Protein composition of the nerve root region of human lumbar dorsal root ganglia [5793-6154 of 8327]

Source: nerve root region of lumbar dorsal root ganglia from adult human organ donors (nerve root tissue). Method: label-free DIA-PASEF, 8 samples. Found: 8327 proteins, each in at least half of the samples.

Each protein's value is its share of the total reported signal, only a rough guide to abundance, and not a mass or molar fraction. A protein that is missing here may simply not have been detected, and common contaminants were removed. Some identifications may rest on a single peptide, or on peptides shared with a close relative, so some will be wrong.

Rank	Gene	Share (ppm)	Found in
5793	GATAD1	10	6/8
5794	OTUD4	10	8/8
5795	HEXIM1	10	8/8
5796	IGSF11	10	8/8
5797	WDR45B	10	8/8
5798	MAU2	10	8/8
5799	PIP4P2	10	8/8
5800	FLRT3	10	8/8
5801	FAAH	10	8/8
5802	ITPKC	10	8/8
5803	CFAP36	10	8/8
5804	SRXN1	10	8/8
5805	PDK1	10	7/8
5806	ATP11A	10	8/8
5807	ALKBH5	10	8/8
5808	PITPNM2	10	8/8
5809	SYN2	10	8/8
5810	RTF1	10	8/8
5811	ZMYND11	10	8/8
5812	ABCC4	10	8/8
5813	RPAP1	10	8/8
5814	OSBPL2	10	8/8
5815	CARD16	10	8/8
5816	PDCL3	10	8/8
5817	MAPKAP1	10	8/8
5818	RAF1	10	8/8
5819	S1PR2	10	8/8
5820	ATP7A	10	8/8
5821	MRPS30	10	8/8
5822	LLPH	10	8/8
5823	P3H3	10	7/8
5824	ANAPC7	10	8/8
5825	MTHFD2	10	6/8
5826	PPP1R8	10	8/8
5827	TAF7	10	8/8
5828	DAPK3	10	8/8
5829	C1GALT1	10	7/8
5830	MIGA1	10	8/8
5831	TNIP2	10	8/8
5832	MAP3K2	10	8/8
5833	FBXO6	10	8/8
5834	RCC1L	10	8/8
5835	RBM34	10	8/8
5836	RBM15	10	8/8
5837	GALNT17	10	8/8
5838	AMFR	10	8/8
5839	UTP18	10	8/8
5840	MCUR1	10	8/8
5841	THOC7	10	8/8
5842	LCP2	10	8/8
5843	SPG11	10	8/8
5844	LTBR	10	8/8
5845	INPP4B	10	8/8
5846	ZC3H13	10	8/8
5847	EBP	10	8/8
5848	LRRC8D	10	8/8
5849	ERCC2	10	8/8
5850	NPNT	10	8/8
5851	APBA1	10	8/8
5852	LRRC8B	10	8/8
5853	EEF1AKMT2	10	8/8
5854	P2RX4	10	8/8
5855	NACAD	10	8/8
5856	MRPS21	10	8/8
5857	EPHA3	10	8/8
5858	PNKP	10	8/8
5859	SELL	10	8/8
5860	SLIT2	10	8/8
5861	CWC27	10	8/8
5862	TRIM26	10	8/8
5863	FMC1	10	8/8
5864	SLC9A1	10	8/8
5865	RWDD4	10	8/8
5866	WDR36	10	8/8
5867	TCF25	10	8/8
5868	UCK1	10	8/8
5869	RPL7L1	10	8/8
5870	LEPR	10	8/8
5871	UHRF1BP1	10	8/8
5872	FAR1	10	8/8
5873	TGFBR1	10	8/8
5874	NEU1	10	8/8
5875	BLOC1S3	10	8/8
5876	INPP4A	10	8/8
5877	JPT2	10	8/8
5878	SEMA4C	10	8/8
5879	ORC5	10	8/8
5880	AAMP	9.9	8/8
5881	XXYLT1	9.9	7/8
5882	IMP3	9.9	8/8
5883	MRPL14	9.9	8/8
5884	RANBP6	9.9	8/8
5885	BBS7	9.9	8/8
5886	COL8A1	9.9	8/8
5887	CR1	9.9	7/8
5888	RC3H2	9.9	8/8
5889	SELENOM	9.9	8/8
5890	QPCTL	9.9	8/8
5891	TRIM4	9.9	8/8
5892	FEZ1	9.9	8/8
5893	CASTOR2	9.9	8/8
5894	MBOAT2	9.9	8/8
5895	FRMD4A	9.9	8/8
5896	ABCB9	9.9	8/8
5897	TGFBR3	9.9	8/8
5898	GCC1	9.9	8/8
5899	PUM3	9.9	8/8
5900	MAFK	9.9	8/8
5901	WDR24	9.9	8/8
5902	PARD3B	9.8	8/8
5903	MRPS16	9.8	8/8
5904	MAN1B1	9.8	8/8
5905	SCN9A	9.8	8/8
5906	SCAF11	9.8	8/8
5907	ATPAF1	9.8	8/8
5908	RANBP10	9.8	8/8
5909	TLR3	9.8	8/8
5910	TOP3B	9.8	8/8
5911	SCAF1	9.8	8/8
5912	C18orf25	9.8	8/8
5913	TMEM35A	9.8	8/8
5914	CILP	9.8	7/8
5915	CHMP4BP1	9.8	8/8
5916	WDR41	9.8	8/8
5917	WTAP	9.8	8/8
5918	CDC34	9.8	6/8
5919	BBOX1	9.8	6/8
5920	RPS29	9.8	8/8
5921	MROH1	9.8	8/8
5922	LOXL3	9.8	8/8
5923	TRAFD1	9.8	7/8
5924	TRAF2	9.8	8/8
5925	SURF6	9.8	8/8
5926	AMACR	9.8	8/8
5927	CTDSPL2	9.7	8/8
5928	CEBPB	9.7	8/8
5929	CDC42BPG	9.7	7/8
5930	ALOX15B	9.7	7/8
5931	SMG7	9.7	8/8
5932	XAB2	9.7	8/8
5933	EXD2	9.7	8/8
5934	MEGF9	9.7	8/8
5935	PDPN	9.7	8/8
5936	FADD	9.7	8/8
5937	SLC25A35	9.7	8/8
5938	IGLV2-18	9.7	7/8
5939	SYT2	9.7	8/8
5940	SH3BP2	9.7	8/8
5941	SPRED1	9.7	8/8
5942	MED17	9.7	8/8
5943	NOTCH3	9.7	8/8
5944	EPB41L5	9.7	8/8
5945	LZTR1	9.7	8/8
5946	TMA16	9.7	8/8
5947	ABCG2	9.7	8/8
5948	IGF2BP3	9.7	8/8
5949	DMAP1	9.6	8/8
5950	SUDS3	9.6	8/8
5951	NHEJ1	9.6	8/8
5952	STX3	9.6	8/8
5953	KIF16B	9.6	8/8
5954	ZFYVE1	9.6	8/8
5955	TTC21B	9.6	8/8
5956	ERCC4	9.6	8/8
5957	PTDSS1	9.6	8/8
5958	MRPS6	9.6	8/8
5959	AKTIP	9.6	8/8
5960	SPEG	9.6	7/8
5961	CDK17	9.6	8/8
5962	C7orf25	9.6	8/8
5963	REEP6	9.6	6/8
5964	ESAM	9.6	8/8
5965	WNT2B	9.6	5/8
5966	PDIA2	9.6	7/8
5967	OPA3	9.6	6/8
5968	NOL7	9.6	8/8
5969	UTP20	9.6	8/8
5970	NELFCD	9.6	8/8
5971	HAX1	9.6	8/8
5972	DVL1	9.6	8/8
5973	POU3F2	9.6	7/8
5974	APAF1	9.6	8/8
5975	YTHDC2	9.5	8/8
5976	LRP5L	9.5	7/8
5977	FAIM	9.5	8/8
5978	PCID2	9.5	8/8
5979	MRTFB	9.5	8/8
5980	DMAC1	9.5	8/8
5981	PHC3	9.5	8/8
5982	IMUP	9.5	7/8
5983	CDC27	9.5	8/8
5984	IL4I1	9.5	8/8
5985	PLCB2	9.5	8/8
5986	SYT1	9.5	8/8
5987	SASH1	9.5	8/8
5988	RPRD2	9.5	8/8
5989	EXOSC7	9.5	8/8
5990	TANC2	9.5	8/8
5991	PLS1	9.5	8/8
5992	ANAPC4	9.5	8/8
5993	COG1	9.5	8/8
5994	CTU2	9.5	8/8
5995	ZNF22	9.5	8/8
5996	C6orf47	9.5	8/8
5997	RNF25	9.5	8/8
5998	B9D2	9.4	6/8
5999	DOP1B	9.4	8/8
6000	LLGL2	9.4	8/8
6001	PRRX2	9.4	7/8
6002	GIMAP8	9.4	8/8
6003	TOR2A	9.4	8/8
6004	VPS13D	9.4	8/8
6005	RPS6KC1	9.4	8/8
6006	LGI2	9.4	6/8
6007	UCKL1	9.4	8/8
6008	ADIRF	9.4	7/8
6009	SF3B5	9.4	8/8
6010	RASGRF2	9.4	8/8
6011	CSNK1G3	9.4	8/8
6012	SMC6	9.4	8/8
6013	ATM	9.4	8/8
6014	ASAP3	9.4	8/8
6015	KATNB1	9.4	8/8
6016	CWC22	9.4	8/8
6017	SARDH	9.4	8/8
6018	WASF1	9.4	8/8
6019	STAU2	9.4	8/8
6020	FARS2	9.4	8/8
6021	RASSF8	9.3	8/8
6022	COMMD6	9.3	8/8
6023	SUGP1	9.3	8/8
6024	RNF13	9.3	8/8
6025	CSTF2T	9.3	8/8
6026	DECR2	9.3	8/8
6027	ANAPC1	9.3	8/8
6028	ZC3H11A	9.3	8/8
6029	SLC41A3	9.3	8/8
6030	LETMD1	9.3	8/8
6031	ANKRD13A	9.3	8/8
6032	SLC1A3	9.3	8/8
6033	CAMSAP1	9.3	8/8
6034	CASQ2	9.3	7/8
6035	SH3TC2	9.3	8/8
6036	YIF1B	9.3	8/8
6037	CPNE4	9.3	8/8
6038	TMEM35B	9.3	8/8
6039	FES	9.3	8/8
6040	CCM2	9.3	8/8
6041	TECPR2	9.3	8/8
6042	MAPK13	9.3	7/8
6043	MICALL1	9.3	8/8
6044	USP13	9.2	8/8
6045	TMEM201	9.2	8/8
6046	GLCE	9.2	8/8
6047	PPFIBP2	9.2	8/8
6048	NEDD1	9.2	8/8
6049	LMF1	9.2	8/8
6050	SNX7	9.2	8/8
6051	GDPD1	9.2	8/8
6052	IRS2	9.2	8/8
6053	CNOT7	9.2	8/8
6054	BLOC1S1	9.2	8/8
6055	RAP1GAP2	9.2	8/8
6056	POLR1A	9.2	8/8
6057	UNC13B	9.2	8/8
6058	MGRN1	9.2	8/8
6059	GPR137B	9.2	7/8
6060	DLG4	9.2	8/8
6061	WAPL	9.2	8/8
6062	MEN1	9.2	8/8
6063	DOCK8	9.2	8/8
6064	HECTD4	9.2	8/8
6065	MORC3	9.2	8/8
6066	RASAL2	9.2	8/8
6067	FAM162B	9.1	5/8
6068	UHRF2	9.1	8/8
6069	THADA	9.1	8/8
6070	OSGEPL1	9.1	8/8
6071	SLC25A40	9.1	8/8
6072	C1QTNF5	9.1	8/8
6073	MAN1A2	9.1	8/8
6074	RCL1	9.1	8/8
6075	NSMCE4A	9.1	8/8
6076	CERS6	9.1	8/8
6077	MRPL18	9.1	8/8
6078	POM121	9.1	8/8
6079	RAB39A	9.1	7/8
6080	C1orf43	9.1	8/8
6081	TMEM231	9.1	6/8
6082	RHBDD1	9.1	8/8
6083	DNAJC2	9.1	8/8
6084	PXK	9.1	8/8
6085	GFM2	9.1	8/8
6086	ARSD	9.1	8/8
6087	UTP11	9.1	8/8
6088	BRAP	9.1	8/8
6089	PYROXD1	9.1	8/8
6090	THBD	9.1	8/8
6091	WDTC1	9.1	8/8
6092	UQCR11	9.1	8/8
6093	TRPV1	9.1	8/8
6094	RIPK2	9.1	7/8
6095	AKAP6	9.1	8/8
6096	AKR1B10	9	8/8
6097	CRACD	9	8/8
6098	NDUFAF7	9	8/8
6099	MYCT1	9	7/8
6100	DENND4B	9	8/8
6101	MRPL50	9	8/8
6102	RHOC	9	8/8
6103	ZADH2	9	8/8
6104	SESN1	9	8/8
6105	ATP13A3	9	8/8
6106	RNASE1	9	8/8
6107	UBQLN4	9	8/8
6108	SPTBN4	9	8/8
6109	SLC38A7	9	8/8
6110	CNTNAP2	9	8/8
6111	PRKD2	9	8/8
6112	BPTF	9	8/8
6113	ODF2	9	8/8
6114	SIDT2	9	8/8
6115	LCLAT1	9	8/8
6116	CRADD	9	7/8
6117	CBS	9	8/8
6118	IFT22	9	8/8
6119	PICK1	9	8/8
6120	ZNF445	9	5/8
6121	TMEM233	8.9	8/8
6122	KRT18	8.9	7/8
6123	ZFP36L1	8.9	8/8
6124	HPS5	8.9	8/8
6125	ZYG11B	8.9	8/8
6126	MED16	8.9	8/8
6127	SLC2A13	8.9	8/8
6128	FAM83F	8.9	8/8
6129	FAM20B	8.9	8/8
6130	PHYH	8.9	8/8
6131	NDC1	8.9	8/8
6132	TRIM27	8.9	8/8
6133	HEXD	8.9	8/8
6134	NIPA1	8.9	8/8
6135	FRG1	8.9	8/8
6136	IGHV3-73	8.9	6/8
6137	TUB	8.9	8/8
6138	FAS	8.9	8/8
6139	LSM14B	8.9	7/8
6140	STIM2	8.9	8/8
6141	ARL6	8.9	8/8
6142	RNF114	8.9	8/8
6143	ADCY9	8.9	8/8
6144	HECW1	8.8	8/8
6145	NOP14	8.8	8/8
6146	UPRT	8.8	8/8
6147	KDM2A	8.8	8/8
6148	WDR75	8.8	8/8
6149	SPEN	8.8	8/8
6150	GNE	8.8	8/8
6151	RARS2	8.8	8/8
6152	ARHGAP9	8.8	8/8
6153	WASF3	8.8	8/8
6154	MTMR7	8.8	8/8